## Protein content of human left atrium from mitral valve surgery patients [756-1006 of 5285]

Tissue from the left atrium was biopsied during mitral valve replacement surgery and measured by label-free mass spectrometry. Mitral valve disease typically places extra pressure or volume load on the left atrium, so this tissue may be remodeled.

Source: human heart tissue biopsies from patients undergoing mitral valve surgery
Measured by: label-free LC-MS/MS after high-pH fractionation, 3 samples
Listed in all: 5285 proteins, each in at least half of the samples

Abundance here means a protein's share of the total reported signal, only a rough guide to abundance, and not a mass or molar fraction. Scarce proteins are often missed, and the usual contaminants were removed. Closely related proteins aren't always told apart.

PRKCSH – protein kinase C substrate 80K-H [ENSP00000466134]	150 ppm
PSMC1 – 26S proteasome regulatory subunit 4 [P62191]	150 ppm
THBS4 – Thrombospondin-4 [P35443]	150 ppm
GPX4 – Phospholipid hydroperoxide glutathione peroxidase GPX4 [P36969]	150 ppm
CTTN – Src substrate cortactin [Q14247]	150 ppm
CMBL – Carboxymethylenebutenolidase homolog [Q96DG6]	150 ppm
RRBP1 – Ribosome-binding protein 1 [Q9P2E9]	150 ppm
PACSIN3 – Protein kinase C and casein kinase substrate in neurons protein 3 [Q9UKS6]	150 ppm
CAPN1 – Calpain-1 catalytic subunit [P07384]	150 ppm
COPS4 – COP9 signalosome complex subunit 4 [Q9BT78]	150 ppm
GPX1 – Glutathione peroxidase 1 [P07203]	150 ppm
ACAD8 – Isobutyryl-CoA dehydrogenase, mitochondrial [Q9UKU7]	150 ppm
RAB7A – Ras-related protein Rab-7a [P51149]	150 ppm
AMBP – Protein AMBP [P02760]	150 ppm
NACA – Nascent polypeptide-associated complex subunit alpha, muscle-specific form [E9PAV3]	150 ppm
GPT – Alanine aminotransferase 1 [P24298]	150 ppm
ACTA1 – Actin, alpha skeletal muscle [P68133]	150 ppm
MYO18A – Unconventional myosin-XVIIIa [Q92614]	150 ppm
DARS1 – Aspartate--tRNA ligase, cytoplasmic [P14868]	150 ppm
APOO – MICOS complex subunit MIC26 [Q9BUR5]	150 ppm
ADD1 – Alpha-adducin [P35611]	150 ppm
MPC1 – Mitochondrial pyruvate carrier 1 [Q9Y5U8]	150 ppm
INPP1 – Inositol polyphosphate 1-phosphatase [P49441]	150 ppm
PLIN3 – Perilipin-3 [O60664]	140 ppm
FTH1 – Ferritin heavy chain [P02794]	140 ppm
SND1 – Staphylococcal nuclease domain-containing protein 1 [Q7KZF4]	140 ppm
CAPZB – capping protein (actin filament) muscle Z-line, beta [ENSP00000401010]	140 ppm
NAPA – Alpha-soluble NSF attachment protein [P54920]	140 ppm
RACK1 – Small ribosomal subunit protein RACK1 [P63244]	140 ppm
NSFL1C – NSFL1 cofactor p47 [Q9UNZ2]	140 ppm
CMPK1 – UMP-CMP kinase [P30085]	140 ppm
OTUB1 – Ubiquitin thioesterase OTUB1 [Q96FW1]	140 ppm
PCYOX1 – Prenylcysteine oxidase 1 [Q9UHG3]	140 ppm
DDAH2 – Putative hydrolase DDAH2 [O95865]	140 ppm
LRRC47 – Leucine-rich repeat-containing protein 47 [Q8N1G4]	140 ppm
SNX3 – Sorting nexin-3 [O60493]	140 ppm
TACC2 – Transforming acidic coiled-coil-containing protein 2 [O95359]	140 ppm
EIF3A – Eukaryotic translation initiation factor 3 subunit A [Q14152]	140 ppm
RPS8 – Small ribosomal subunit protein eS8 [P62241]	140 ppm
BCAP31 – B-cell receptor-associated protein 31 [P51572]	140 ppm
FARSB – Phenylalanine--tRNA ligase beta subunit [Q9NSD9]	140 ppm
NAXE – NAD(P)H-hydrate epimerase [Q8NCW5]	140 ppm
B2M – beta-2-microglobulin [ENSP00000452780]	140 ppm
DCTN1 – dynactin 1 [ENSP00000354791]	140 ppm
CLEC3B – Tetranectin [P05452]	140 ppm
PSME2 – Proteasome activator complex subunit 2 [Q9UL46]	140 ppm
COQ5 – 2-methoxy-6-polyprenyl-1,4-benzoquinol methylase, mitochondrial [Q5HYK3]	140 ppm
GLOD4 – Glyoxalase domain-containing protein 4 [Q9HC38]	140 ppm
PA2G4 – Proliferation-associated protein 2G4 [Q9UQ80]	140 ppm
PNPT1 – Polyribonucleotide nucleotidyltransferase 1, mitochondrial [Q8TCS8]	140 ppm
CDH2 – Cadherin-2 [P19022]	140 ppm
HYOU1 – Hypoxia up-regulated protein 1 [Q9Y4L1]	140 ppm
ENO2 – Gamma-enolase [P09104]	140 ppm
ANXA3 – Annexin A3 [P12429]	130 ppm
PRKDC – DNA-dependent protein kinase catalytic subunit [P78527]	130 ppm
ACTR1A – Alpha-centractin [P61163]	130 ppm
LGALS3BP – Galectin-3-binding protein [Q08380]	130 ppm
UBE2L3 – Ubiquitin-conjugating enzyme E2 L3 [P68036]	130 ppm
PTGR2 – Prostaglandin reductase 2 [Q8N8N7]	130 ppm
SBDS – Ribosome maturation protein SBDS [Q9Y3A5]	130 ppm
FBLN5 – Fibulin-5 [Q9UBX5]	130 ppm
DDX39B – Spliceosome RNA helicase DDX39B [Q13838]	130 ppm
UGGT1 – UDP-glucose:glycoprotein glucosyltransferase 1 [Q9NYU2]	130 ppm
MYPN – Myopalladin [Q86TC9]	130 ppm
PDIA4 – protein disulfide isomerase family A, member 4 [ENSP00000286091]	130 ppm
AP2B1 – AP-2 complex subunit beta [P63010]	130 ppm
DNM2 – Dynamin-2 [P50570]	130 ppm
RTRAF – RNA transcription, translation and transport factor protein [Q9Y224]	130 ppm
NIT2 – Omega-amidase NIT2 [Q9NQR4]	130 ppm
HNRNPM – Heterogeneous nuclear ribonucleoprotein M [P52272]	130 ppm
SARS1 – Serine--tRNA ligase, cytoplasmic [P49591]	130 ppm
PSMD12 – 26S proteasome non-ATPase regulatory subunit 12 [O00232]	130 ppm
PSMD14 – 26S proteasome non-ATPase regulatory subunit 14 [O00487]	130 ppm
RPS19 – Small ribosomal subunit protein eS19 [P39019]	130 ppm
PDXK – Pyridoxal kinase [O00764]	130 ppm
SLC4A1 – Band 3 anion transport protein [P02730]	130 ppm
RPLP1 – Large ribosomal subunit protein P1 [P05386]	130 ppm
PPA1 – Inorganic pyrophosphatase [Q15181]	130 ppm
CALU – Calumenin [O43852]	130 ppm
AC233755.2 [ENSP00000481152]	130 ppm
PTGDS – Prostaglandin-H2 D-isomerase [P41222]	130 ppm
UTRN – Utrophin [P46939]	130 ppm
COX7A2 – cytochrome c oxidase subunit VIIa polypeptide 2 (liver) [ENSP00000359098]	130 ppm
TWF2 – Twinfilin-2 [Q6IBS0]	130 ppm
MTCH2 – Mitochondrial carrier homolog 2 [Q9Y6C9]	130 ppm
ARPC1A – Actin-related protein 2/3 complex subunit 1A [Q92747]	130 ppm
USO1 – General vesicular transport factor p115 [O60763]	130 ppm
COMP – Cartilage oligomeric matrix protein [P49747]	130 ppm
AARS1 – Alanine--tRNA ligase, cytoplasmic [P49588]	130 ppm
NONO – Non-POU domain-containing octamer-binding protein [Q15233]	130 ppm
AC141272.1 [ENSP00000478725]	130 ppm
POP1 – Ribonucleases P/MRP protein subunit POP1 [Q99575]	130 ppm
SFPQ – Splicing factor, proline- and glutamine-rich [P23246]	130 ppm
BCKDHA – 2-oxoisovalerate dehydrogenase subunit alpha, mitochondrial [P12694]	130 ppm
HBG2 – hemoglobin, gamma G [ENSP00000369609]	120 ppm
GNB2 – Guanine nucleotide-binding protein G(I)/G(S)/G(T) subunit beta-2 [P62879]	120 ppm
RPLP0 – Large ribosomal subunit protein uL10 [P05388]	120 ppm
RDX – radixin [ENSP00000384136]	120 ppm
PPP1R7 – Protein phosphatase 1 regulatory subunit 7 [Q15435]	120 ppm
SUOX – Sulfite oxidase, mitochondrial [P51687]	120 ppm
MYL5 – Myosin light chain 5 [Q02045]	120 ppm
RPS7 – ribosomal protein S7 [ENSP00000339095]	120 ppm
ME1 – NADP-dependent malic enzyme [P48163]	120 ppm
TGFB1I1 – Transforming growth factor beta-1-induced transcript 1 protein [O43294]	120 ppm
FMOD – Fibromodulin [Q06828]	120 ppm
S100A9 – Protein S100-A9 [P06702]	120 ppm
ME3 – NADP-dependent malic enzyme, mitochondrial [Q16798]	120 ppm
PSMD13 – 26S proteasome non-ATPase regulatory subunit 13 [Q9UNM6]	120 ppm
PALM2AKAP2 – PALM2-AKAP2 fusion protein [Q9Y2D5]	120 ppm
TPPP3 – Tubulin polymerization-promoting protein family member 3 [Q9BW30]	120 ppm
TACO1 – Translational activator of cytochrome c oxidase 1 [Q9BSH4]	120 ppm
NAP1L4 – Nucleosome assembly protein 1-like 4 [Q99733]	120 ppm
FKBP3 – Peptidyl-prolyl cis-trans isomerase FKBP3 [Q00688]	120 ppm
MECR – Enoyl-[acyl-carrier-protein] reductase, mitochondrial [Q9BV79]	120 ppm
L2HGDH – L-2-hydroxyglutarate dehydrogenase, mitochondrial [Q9H9P8]	120 ppm
NFS1 – Cysteine desulfurase [Q9Y697]	120 ppm
HNRNPL – Heterogeneous nuclear ribonucleoprotein L [P14866]	120 ppm
LRPAP1 – low density lipoprotein receptor-related protein associated protein 1 [ENSP00000421922]	120 ppm
PMPCA – Mitochondrial-processing peptidase subunit alpha [Q10713]	120 ppm
MYH13 – Myosin-13 [Q9UKX3]	120 ppm
RAB11B/RAB11A – Ras-related protein Rab-11B [Q15907]	120 ppm
COX17 – Cytochrome c oxidase copper chaperone [Q14061]	120 ppm
EEF1B2 – Elongation factor 1-beta [P24534]	120 ppm
MYOF – Myoferlin [Q9NZM1]	120 ppm
FAHD2A – Oxaloacetate tautomerase FAHD2A, mitochondrial [Q96GK7]	120 ppm
PSMB7 – Proteasome subunit beta type-7 [Q99436]	120 ppm
APRT – Adenine phosphoribosyltransferase [P07741]	120 ppm
ARHGDIB – Rho GDP-dissociation inhibitor 2 [P52566]	120 ppm
RPL18 – Large ribosomal subunit protein eL18 [Q07020]	120 ppm
RAC1/RAC3 – Ras-related C3 botulinum toxin substrate 1 [P63000]	120 ppm
TIMM44 – Mitochondrial import inner membrane translocase subunit TIM44 [O43615]	120 ppm
ALAD – Delta-aminolevulinic acid dehydratase [P13716]	120 ppm
KANK2 – KN motif and ankyrin repeat domain-containing protein 2 [Q63ZY3]	120 ppm
SERPIND1 – Heparin cofactor 2 [P05546]	120 ppm
RPL3 – Large ribosomal subunit protein uL3 [P39023]	120 ppm
RAB21 – Ras-related protein Rab-21 [Q9UL25]	120 ppm
QARS1 – Glutamine--tRNA ligase [P47897]	120 ppm
RBP4 – Retinol-binding protein 4 [P02753]	120 ppm
CLTB – Clathrin light chain B [P09497]	120 ppm
PSMB2 – Proteasome subunit beta type-2 [P49721]	120 ppm
TUBB8 – Tubulin beta-8 chain [Q3ZCM7]	120 ppm
PSMB1 – Proteasome subunit beta type-1 [P20618]	120 ppm
CBR4 – 3-oxoacyl-[acyl-carrier-protein] reductase [Q8N4T8]	120 ppm
TJP1 – Tight junction protein 1 [Q07157]	120 ppm
ATP6V1A – V-type proton ATPase catalytic subunit A [P38606]	120 ppm
DNPEP – Aspartyl aminopeptidase [Q9ULA0]	120 ppm
SYT1 – Synaptotagmin-1 [P21579]	120 ppm, seen in 2 of 3
CTNNA3 – Catenin alpha-3 [Q9UI47]	120 ppm
HP1BP3 – Heterochromatin protein 1-binding protein 3 [Q5SSJ5]	110 ppm
NHLRC2 – NHL repeat-containing protein 2 [Q8NBF2]	110 ppm
FYCO1 – FYVE and coiled-coil domain-containing protein 1 [Q9BQS8]	110 ppm
RPL27 – Large ribosomal subunit protein eL27 [P61353]	110 ppm
PREP – prolyl endopeptidase [ENSP00000358106]	110 ppm
STOML2 – Stomatin-like protein 2, mitochondrial [Q9UJZ1]	110 ppm
VAT1 – Synaptic vesicle membrane protein VAT-1 homolog [Q99536]	110 ppm
MPST – 3-mercaptopyruvate sulfurtransferase [P25325]	110 ppm
SLC25A20 – Mitochondrial carnitine/acylcarnitine carrier protein [O43772]	110 ppm
MAPK1 – Mitogen-activated protein kinase 1 [P28482]	110 ppm
ELOB – Elongin-B [Q15370]	110 ppm
SSBP1 – Single-stranded DNA-binding protein, mitochondrial [Q04837]	110 ppm
HSD17B12 – Very-long-chain 3-oxoacyl-CoA reductase [Q53GQ0]	110 ppm
MPC2 – Mitochondrial pyruvate carrier 2 [O95563]	110 ppm
TXNDC5 – Thioredoxin domain-containing protein 5 [Q8NBS9]	110 ppm
SAMHD1 – Deoxynucleoside triphosphate triphosphohydrolase SAMHD1 [Q9Y3Z3]	110 ppm
GSS – glutathione synthetase [ENSP00000216951]	110 ppm
RARS1 – Arginine--tRNA ligase, cytoplasmic [P54136]	110 ppm
SRI – Sorcin [P30626]	110 ppm
ACAA1 – 3-ketoacyl-CoA thiolase, peroxisomal [P09110]	110 ppm
TPP2 – Tripeptidyl-peptidase 2 [P29144]	110 ppm
ATAD3A – ATPase family AAA domain-containing protein 3A [Q9NVI7]	110 ppm
SLIRP – SRA stem-loop-interacting RNA-binding protein, mitochondrial [Q9GZT3]	110 ppm
PAFAH1B1 – Platelet-activating factor acetylhydrolase IB subunit beta [P43034]	110 ppm
RPL13 – Large ribosomal subunit protein eL13 [P26373]	110 ppm
S100A8 – Protein S100-A8 [P05109]	110 ppm
GRPEL1 – GrpE protein homolog 1, mitochondrial [Q9HAV7]	110 ppm
NAP1L1 – Nucleosome assembly protein 1-like 1 [P55209]	110 ppm
ADSS1 – Adenylosuccinate synthetase isozyme 1 [Q8N142]	110 ppm
ILVBL – 2-hydroxyacyl-CoA lyase 2 [A1L0T0]	110 ppm
APOC3 – Apolipoprotein C-III [P02656]	110 ppm
AGK – acylglycerol kinase [ENSP00000347581]	110 ppm
AAMDC – Mth938 domain-containing protein [Q9H7C9]	110 ppm
PARVA – Alpha-parvin [Q9NVD7]	110 ppm
ACYP2 – Acylphosphatase-2 [P14621]	110 ppm
ATP5MK – ATP synthase F(0) complex subunit k, mitochondrial [Q96IX5]	110 ppm
KARS1 – Lysine--tRNA ligase [Q15046]	110 ppm
FAHD1 – Oxaloacetate tautomerase FAHD1, mitochondrial [Q6P587]	110 ppm
PCBD1 – Pterin-4-alpha-carbinolamine dehydratase [P61457]	110 ppm
SGCG – Gamma-sarcoglycan [Q13326]	110 ppm
NIPSNAP3A – Protein NipSnap homolog 3A [Q9UFN0]	110 ppm
SPTA1 – spectrin, alpha, erythrocytic 1 [ENSP00000357129]	110 ppm
PPP5C – Serine/threonine-protein phosphatase 5 [P53041]	110 ppm
GNG12 – Guanine nucleotide-binding protein G(I)/G(S)/G(O) subunit gamma-12 [Q9UBI6]	110 ppm
RAB6A – Ras-related protein Rab-6A [P20340]	110 ppm
RPL3L – Ribosomal protein uL3-like [Q92901]	110 ppm
CCDC141 – coiled-coil domain containing 141 [ENSP00000395995]	110 ppm
PSMD3 – 26S proteasome non-ATPase regulatory subunit 3 [O43242]	110 ppm
PTPN11 – Tyrosine-protein phosphatase non-receptor type 11 [Q06124]	110 ppm
RPL12 – Large ribosomal subunit protein uL11 [P30050]	110 ppm
TCAP – Telethonin [O15273]	110 ppm
EIF2S3/EIF2S3B – Eukaryotic translation initiation factor 2 subunit 3 [P41091]	110 ppm
BSG – Basigin [P35613]	110 ppm
RAD23B – UV excision repair protein RAD23 homolog B [P54727]	110 ppm
PMPCB – Mitochondrial-processing peptidase subunit beta [O75439]	100 ppm
C5 – Complement C5 [P01031]	100 ppm
DNAJA2 – DnaJ homolog subfamily A member 2 [O60884]	100 ppm
AC139530.2 – Mitochondrial dicarboxylate carrier [ENSP00000461324]	100 ppm
GARS1 – Glycine--tRNA ligase [P41250]	100 ppm
SEPTIN9 – Septin-9 [Q9UHD8]	100 ppm
LRP1 – Prolow-density lipoprotein receptor-related protein 1 [Q07954]	100 ppm
RPS20 – Small ribosomal subunit protein uS10 [P60866]	100 ppm
PRKG1 – cGMP-dependent protein kinase 1 [Q13976]	100 ppm
NUTF2 – Nuclear transport factor 2 [P61970]	100 ppm
TOM1L2 – TOM1-like protein 2 [Q6ZVM7]	100 ppm
CAVIN3 – Caveolae-associated protein 3 [Q969G5]	100 ppm
PPP1R12A – Protein phosphatase 1 regulatory subunit 12A [O14974]	100 ppm
LACTB – Serine beta-lactamase-like protein LACTB, mitochondrial [P83111]	100 ppm
RPL30 – Large ribosomal subunit protein eL30 [P62888]	100 ppm
PTGES3 – prostaglandin E synthase 3 (cytosolic) [ENSP00000482075]	100 ppm
GNAO1 – Guanine nucleotide-binding protein G(o) subunit alpha [P09471]	100 ppm
AGT – Angiotensinogen [P01019]	100 ppm
VWF – von Willebrand factor [P04275]	100 ppm
PANK4 – 4'-phosphopantetheine phosphatase [Q9NVE7]	100 ppm
TMED10 – Transmembrane emp24 domain-containing protein 10 [P49755]	100 ppm
RAB2A – Ras-related protein Rab-2A [P61019]	100 ppm
MATR3 – matrin 3 [ENSP00000354346]	100 ppm
DARS2 – aspartyl-tRNA synthetase 2, mitochondrial [ENSP00000355086]	100 ppm
PSMD7 – 26S proteasome non-ATPase regulatory subunit 7 [P51665]	100 ppm
TMLHE – Trimethyllysine dioxygenase, mitochondrial [Q9NVH6]	100 ppm
PACSIN2 – Protein kinase C and casein kinase substrate in neurons protein 2 [Q9UNF0]	100 ppm
RDH14 – Retinol dehydrogenase 14 [Q9HBH5]	100 ppm
DPY19L1 – Protein C-mannosyl-transferase DPY19L1 [Q2PZI1]	100 ppm
CDC37 – Hsp90 co-chaperone Cdc37 [Q16543]	100 ppm
RPL14 – Large ribosomal subunit protein eL14 [P50914]	100 ppm
PCBP2 – Poly(rC)-binding protein 2 [Q15366]	100 ppm
RPL13A – Large ribosomal subunit protein uL13 [P40429]	100 ppm
HEBP2 – Heme-binding protein 2 [Q9Y5Z4]	100 ppm
NIPSNAP3B – Protein NipSnap homolog 3B [Q9BS92]	100 ppm
CTNNB1 – Catenin beta-1 [P35222]	99 ppm
AIMP1 – aminoacyl tRNA synthetase complex-interacting multifunctional protein 1 [ENSP00000378191]	99 ppm
DDX3X – DEAD (Asp-Glu-Ala-Asp) box helicase 3, X-linked [ENSP00000382840]	99 ppm
ELOC – Elongin-C [Q15369]	99 ppm
ATP1A2 – Sodium/potassium-transporting ATPase subunit alpha-2 [P50993]	99 ppm
PTGR1 – Prostaglandin reductase 1 [Q14914]	98 ppm
MAP1A – Microtubule-associated protein 1A [P78559]	98 ppm
SEC22B – Vesicle-trafficking protein SEC22b [O75396]	98 ppm
SFXN1 – Sideroflexin-1 [Q9H9B4]	98 ppm
DNAJC11 – DnaJ homolog subfamily C member 11 [Q9NVH1]	98 ppm
C4BPA – C4b-binding protein alpha chain [P04003]	98 ppm
RPS4X – Small ribosomal subunit protein eS4, X isoform [P62701]	98 ppm
ILF3 – interleukin enhancer binding factor 3, 90kDa [ENSP00000404121]	97 ppm
TFAM – Transcription factor A, mitochondrial [Q00059]	97 ppm